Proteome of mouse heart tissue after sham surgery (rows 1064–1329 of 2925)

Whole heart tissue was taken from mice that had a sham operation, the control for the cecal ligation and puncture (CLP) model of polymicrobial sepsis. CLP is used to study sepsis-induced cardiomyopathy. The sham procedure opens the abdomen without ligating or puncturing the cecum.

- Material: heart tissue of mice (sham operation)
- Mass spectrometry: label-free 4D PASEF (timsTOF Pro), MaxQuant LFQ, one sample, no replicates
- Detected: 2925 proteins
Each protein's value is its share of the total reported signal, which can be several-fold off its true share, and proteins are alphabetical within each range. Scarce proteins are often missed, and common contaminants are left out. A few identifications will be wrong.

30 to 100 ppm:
Gene	Name
Abcb7	Iron-sulfur clusters transporter ABCB7, mitochondrial
Acp6	Lysophosphatidic acid phosphatase type 6
Acsf2	Medium-chain acyl-CoA ligase ACSF2, mitochondrial
Actr1b	Beta-centractin
Acyp1	Acylphosphatase-1
Adck1	AarF domain-containing protein kinase 1
Add1	Alpha-adducin
Aimp2	Aminoacyl tRNA synthase complex-interacting multifunctional protein 2
Akr1a1	Aldo-keto reductase family 1 member A1
Aldh1a1	Aldehyde dehydrogenase 1A1
Aldh9a1	4-trimethylaminobutyraldehyde dehydrogenase
Alyref	THO complex subunit 4
Amacr	Alpha-methylacyl-CoA racemase
Ank3	Ankyrin-3
Anxa3	Annexin A3
Anxa4	Annexin A4
Ap1b1	AP-1 complex subunit beta-1
Ap2a2	AP-2 complex subunit alpha-2
Ap2m1	AP-2 complex subunit mu
Apeh	Acylamino-acid-releasing enzyme
Arpc1a	Actin-related protein 2/3 complex subunit 1A
Arpc5l	Actin-related protein 2/3 complex subunit 5-like protein
Atic	Bifunctional purine biosynthesis protein ATIC
Atp6v1b2	V-type proton ATPase subunit B, brain isoform
Bag2	BAG family molecular chaperone regulator 2
Banf1	Barrier-to-autointegration factor
Bcam	Basal cell adhesion molecule
Bcap31	B-cell receptor-associated protein 31
Bcs1l	Mitochondrial chaperone BCS1
Bpnt1	3'(2'),5'-bisphosphate nucleotidase 1
Capzb	F-actin-capping protein subunit beta
Cast	Calpastatin
Cbr2	Carbonyl reductase [NADPH] 2
Ccdc90b	Coiled-coil domain-containing protein 90B, mitochondrial
Cdc37	Hsp90 co-chaperone Cdc37
Cfb	Complement factor B
Chchd2	Coiled-coil-helix-coiled-coil-helix domain-containing protein 2
Ciapin1	Anamorsin
Clic5	Chloride intracellular channel protein 5
Clpb	Mitochondrial disaggregase
Cmc2	COX assembly mitochondrial protein 2 homolog
Cmpk2	UMP-CMP kinase 2, mitochondrial
Cmya5	Cardiomyopathy-associated protein 5
Cnbp	CCHC-type zinc finger nucleic acid binding protein
Cndp2	Cytosolic non-specific dipeptidase
Cnpy2	Protein canopy homolog 2
Col4a1	Collagen alpha-1(IV) chain
Cope	Coatomer subunit epsilon
Copg1	Coatomer subunit gamma-1
Cops6	COP9 signalosome complex subunit 6
Cox16	Cytochrome c oxidase assembly protein COX16 homolog, mitochondrial
Cpox	Oxygen-dependent coproporphyrinogen-III oxidase, mitochondrial
Cpped1	Serine/threonine-protein phosphatase CPPED1
Cpt1a	Carnitine O-palmitoyltransferase 1, liver isoform
Csde1	Cold shock domain-containing protein E1
Csnk2a1	Casein kinase II subunit alpha
Csnk2b	Casein kinase II subunit beta
Ctnnb1	Catenin beta-1
Cxadr	Coxsackievirus and adenovirus receptor homolog
Cyb5r1	NADH-cytochrome b5 reductase 1
Dazap1	DAZ-associated protein 1
Dcakd	Dephospho-CoA kinase domain-containing protein
Dcn	Decorin
Dcun1d2	DCN1-like protein 2
Ddx3x/D1Pas1	ATP-dependent RNA helicase DDX3X
Ddx5	Probable ATP-dependent RNA helicase DDX5
Dhrs7c	Dehydrogenase/reductase SDR family member 7C
Dmac2l	ATP synthase subunit s, mitochondrial
Dnajb4	DnaJ homolog subfamily B member 4
Dnm2	Dynamin-2
Dpep1	Dipeptidase 1
Dpysl3	Dihydropyrimidinase-related protein 3
Dsp	Desmoplakin
Dync1i2	Cytoplasmic dynein 1 intermediate chain 2
Dync1li1	Cytoplasmic dynein 1 light intermediate chain 1
Dynlrb1	Dynein light chain roadblock-type 1
Eif1ax/Eif1a	Eukaryotic translation initiation factor 1A, X-chromosomal
Eif2s1	Eukaryotic translation initiation factor 2 subunit 1
Eif3a	Eukaryotic translation initiation factor 3 subunit A
Eif3b	Eukaryotic translation initiation factor 3 subunit B
Eif3c	Eukaryotic translation initiation factor 3 subunit C
Eif3j1/Eif3j2	Eukaryotic translation initiation factor 3 subunit J-A
Eif3l	Eukaryotic translation initiation factor 3 subunit L
Eif3m	Eukaryotic translation initiation factor 3 subunit M
Eif4a3	Eukaryotic initiation factor 4A-III
Eif4h	Eukaryotic translation initiation factor 4H
Ephx1	Epoxide hydrolase 1
Erp29	Endoplasmic reticulum resident protein 29
Erp44	Endoplasmic reticulum resident protein 44
Ewsr1	RNA-binding protein EWS
Ezr	Ezrin
Fah	Fumarylacetoacetase
Fermt3	Fermitin family homolog 3
Flad1	FAD synthase
Flot1	Flotillin-1
Fmo1	Flavin-containing monooxygenase 1
Fus	RNA-binding protein FUS
G3bp1	Ras GTPase-activating protein-binding protein 1
Ganab	Neutral alpha-glucosidase AB
Gars1	Glycine--tRNA ligase
Gclm	Glutamate--cysteine ligase regulatory subunit
Gfm2	Ribosome-releasing factor 2, mitochondrial
Gls	Glutaminase kidney isoform, mitochondrial
Gmpr	GMP reductase 1
Gmps	GMP synthase [glutamine-hydrolyzing]
H2-Q10	H-2 class I histocompatibility antigen, Q10 alpha chain
Hagh	Hydroxyacylglutathione hydrolase, mitochondrial
Hmox2	Heme oxygenase 2
Hnrnpa0	Heterogeneous nuclear ribonucleoprotein A0
Hnrnpdl	Heterogeneous nuclear ribonucleoprotein D-like
Hnrnpm	Heterogeneous nuclear ribonucleoprotein M
Hp	Haptoglobin
Hrg	Histidine-rich glycoprotein
Hspa1a/Hspa1b	Heat shock 70 kDa protein 1A
Hspa4l	Heat shock 70 kDa protein 4L
Hypk	Huntingtin-interacting protein K
Iba57	Iron-sulfur cluster assembly factor IBA57, mitochondrial
Ighg2b	Immunoglobulin heavy constant gamma 2B
Ighm	Immunoglobulin heavy constant mu
Impa1	Inositol monophosphatase 1
Isca2	Iron-sulfur cluster assembly 2 homolog, mitochondrial
Isyna1	Inositol-3-phosphate synthase 1
Klhl41	Kelch-like protein 41
Kpna1	Importin subunit alpha-5
Kpna4	Importin subunit alpha-3
Lama4	Laminin subunit alpha-4
Lamtor2	Ragulator complex protein LAMTOR2
Lamtor5	Ragulator complex protein LAMTOR5
Lars2	Probable leucine--tRNA ligase, mitochondrial
Lims1	LIM and senescent cell antigen-like-containing domain protein 1
Lpp	Lipoma-preferred partner homolog
Lsm2	U6 snRNA-associated Sm-like protein LSm2
Mapre1	Microtubule-associated protein RP/EB family member 1
Mapre2	Microtubule-associated protein RP/EB family member 2
Mapt	Microtubule-associated protein tau
Matr3	Matrin-3
Mcur1	Mitochondrial calcium uniporter regulator 1
Memo1	Protein MEMO1
Metap2	Methionine aminopeptidase 2
Mpv17	Mitochondrial inner membrane protein Mpv17
Mrpl10	Large ribosomal subunit protein uL10m
Mrpl17	Large ribosomal subunit protein bL17m
Mrpl2	Large ribosomal subunit protein uL2m
Mrpl21	Large ribosomal subunit protein bL21m
Mrpl37	Large ribosomal subunit protein mL37
Mrpl45	Large ribosomal subunit protein mL45
Mrps11	Small ribosomal subunit protein uS11m
Mrps30	Large ribosomal subunit protein mL65
Msi2	RNA-binding protein Musashi homolog 2
Mvp	Major vault protein
Nae1	NEDD8-activating enzyme E1 regulatory subunit
Nap1l1	Nucleosome assembly protein 1-like 1
Ncam1	Neural cell adhesion molecule 1
Ncl	Nucleolin
Nedd8	Ubiquitin-like protein NEDD8
Nherf2	Na(+)/H(+) exchange regulatory cofactor NHE-RF2
Nmnat3	Nicotinamide/nicotinic acid mononucleotide adenylyltransferase 3
Npepl1	Probable aminopeptidase NPEPL1
Osbp	Oxysterol-binding protein 1
Oxnad1	Oxidoreductase NAD-binding domain-containing protein 1
Oxsm	3-oxoacyl-[acyl-carrier-protein] synthase, mitochondrial
Pafah1b2	Platelet-activating factor acetylhydrolase IB subunit alpha2
Pak2	Serine/threonine-protein kinase PAK 2
Pakap	PALM2-AKAP2 fusion protein
Parl	Presenilin-associated rhomboid-like protein, mitochondrial
Pc	Pyruvate carboxylase, mitochondrial
Pdcd5	Programmed cell death protein 5
Pdcd6ip	Programmed cell death 6-interacting protein
Pdk4	[Pyruvate dehydrogenase (acetyl-transferring)] kinase isozyme 4, mitochondrial
Pdxk	Pyridoxal kinase
Pea15	Astrocytic phosphoprotein PEA-15
Pex19	Peroxisomal biogenesis factor 19
Pgd	6-phosphogluconate dehydrogenase, decarboxylating
Pkp2	Plakophilin-2
Plg	Plasminogen
Plin2	Perilipin-2
Plin5	Perilipin-5
Pmpcb	Mitochondrial-processing peptidase subunit beta
Pnp	Purine nucleoside phosphorylase
Pnpt1	Polyribonucleotide nucleotidyltransferase 1, mitochondrial
Popdc1	Popeye domain-containing protein 1
Por	NADPH--cytochrome P450 reductase
Ppib	Peptidyl-prolyl cis-trans isomerase B
Ppp1r14c	Protein phosphatase 1 regulatory subunit 14C
Ppp1r3a	Protein phosphatase 1 regulatory subunit 3A
Ppp2r2a	Serine/threonine-protein phosphatase 2A 55 kDa regulatory subunit B alpha isoform
Ppp2r5a	Serine/threonine-protein phosphatase 2A 56 kDa regulatory subunit alpha isoform
Pptc7	Protein phosphatase PTC7 homolog
Prpf19	Pre-mRNA-processing factor 19
Psma2	Proteasome subunit alpha type-2
Psma3	Proteasome subunit alpha type-3
Psmb6	Proteasome subunit beta type-6
Psmb7	Proteasome subunit beta type-7
Psmd11	26S proteasome non-ATPase regulatory subunit 11
Psmd12	26S proteasome non-ATPase regulatory subunit 12
Psmd14	26S proteasome non-ATPase regulatory subunit 14
Psmd6	26S proteasome non-ATPase regulatory subunit 6
Psmd8	26S proteasome non-ATPase regulatory subunit 8
Ptbp1	Polypyrimidine tract-binding protein 1
Ptpa	Serine/threonine-protein phosphatase 2A activator
Ptpn11	Tyrosine-protein phosphatase non-receptor type 11
Rab3a	Ras-related protein Rab-3A
Rab5c	Ras-related protein Rab-5C
Rad23b	UV excision repair protein RAD23 homolog B
Ralb	Ras-related protein Ral-B
Rars1	Arginine--tRNA ligase, cytoplasmic
Rhot1	Mitochondrial Rho GTPase 1
Rhot2	Mitochondrial Rho GTPase 2
Rnf114	E3 ubiquitin-protein ligase RNF114
Rnpep	Aminopeptidase B
Rock2	Rho-associated protein kinase 2
Rpl13a	Large ribosomal subunit protein uL13
Rpl29	Large ribosomal subunit protein eL29
Rpl34	Large ribosomal subunit protein eL34
Rpl36	Large ribosomal subunit protein eL36
Rps11	Small ribosomal subunit protein uS17
Rps15a	Small ribosomal subunit protein uS8
Rps27	Small ribosomal subunit protein eS27
Rrbp1	Ribosome-binding protein 1
Rtcb	RNA-splicing ligase RtcB homolog
Scarb2	Lysosome membrane protein 2
Scrn3	Secernin-3
Sdhaf2	Succinate dehydrogenase assembly factor 2, mitochondrial
Selenoo	Protein adenylyltransferase SelO, mitochondrial
Serbp1	SERPINE1 mRNA-binding protein 1
Skp1	S-phase kinase-associated protein 1
Slc12a7	Solute carrier family 12 member 7
Slc25a22	Mitochondrial glutamate carrier 1
Slc27a1	Long-chain fatty acid transport protein 1
Smim20	Small integral membrane protein 20
Snrpd2	Small nuclear ribonucleoprotein Sm D2
Snrpe	Small nuclear ribonucleoprotein E
Sord	Sorbitol dehydrogenase
Sri	Sorcin
Srsf1	Serine/arginine-rich splicing factor 1
Srsf3	Serine/arginine-rich splicing factor 3
Strap	Serine-threonine kinase receptor-associated protein
Surf1	Surfeit locus protein 1
Sypl1	Synaptophysin-like protein 1
Tango2	Transport and Golgi organization 2 homolog
Tardbp	TAR DNA-binding protein 43
Tecr	Very-long-chain enoyl-CoA reductase
Tfrc	Transferrin receptor protein 1
Timm8b	Mitochondrial import inner membrane translocase subunit Tim8 B
Timmdc1	Complex I assembly factor TIMMDC1, mitochondrial
Tln2	Talin-2
Tm9sf2	Transmembrane 9 superfamily member 2
Tmem126a	Transmembrane protein 126A
Tmem256	Transmembrane protein 256
Tmpo	Lamina-associated polypeptide 2, isoforms beta/delta/epsilon/gamma
Tmx1	Thioredoxin-related transmembrane protein 1
Tppp3	Tubulin polymerization-promoting protein family member 3
Trim54	Tripartite motif-containing protein 54
Trip10	Cdc42-interacting protein 4
Twf2	Twinfilin-2
Ube2k	Ubiquitin-conjugating enzyme E2 K
Ucp3	Putative mitochondrial transporter UCP3
Uggt1	UDP-glucose:glycoprotein glucosyltransferase 1
Uqcc2	Ubiquinol-cytochrome c reductase complex assembly factor 2
Vps29	Vacuolar protein sorting-associated protein 29
Vwa5a	von Willebrand factor A domain-containing protein 5A
Wfs1	Wolframin
Wipi1	WD repeat domain phosphoinositide-interacting protein 1
Xdh	Xanthine dehydrogenase/oxidase
Yars2	Tyrosine--tRNA ligase, mitochondrial
Zmpste24	CAAX prenyl protease 1 homolog